**INO2 – Protein INO2 in Saccharomyces cerevisiae [P26798]**

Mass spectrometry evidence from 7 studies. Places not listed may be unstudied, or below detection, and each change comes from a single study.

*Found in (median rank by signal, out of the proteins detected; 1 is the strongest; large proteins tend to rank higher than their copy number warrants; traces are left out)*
- cultured cells: rank 2300 of 3600 (3 studies, 1600 to 2500)

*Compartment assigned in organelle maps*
- nucleus: yeast cells

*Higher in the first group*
- Saccharomyces cerevisiae chemostat cultures at dilution rate 0.2 per hour; nitrogen limitation (C/N 30) vs carbon limitation: 1.8x (n=2)
- Saccharomyces cerevisiae chemostat cultures at dilution rate 0.2 per hour; nitrogen limitation (C/N 50) vs carbon limitation: 2.1x (n=2)
- mitochondria isolated from Saccharomyces cerevisiae YPH499 cells; 37 °C vs 23 °C in wild type: 1.8x (n=4)

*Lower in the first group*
- chromatin fraction of alpha-factor G1-arrested Saccharomyces cerevisiae cells; Zeocin vs untreated, in wild-type cells: 1.6x (n=3)
- Saccharomyces cerevisiae BY4741 cells; 2 h glycerol at 37°C vs glucose, wild type: 1.7x (n=4)